**MGAL_10B058180, Uncharacterized protein in Mytilus galloprovincialis**

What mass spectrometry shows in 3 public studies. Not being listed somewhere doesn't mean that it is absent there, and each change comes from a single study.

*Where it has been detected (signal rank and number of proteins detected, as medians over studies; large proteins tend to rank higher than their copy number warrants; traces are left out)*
gill: rank 880 of 3600 (1 study)
hemocytes: rank 660 of 1100 (1 study)
oocytes: rank 1600 of 2700 (1 study)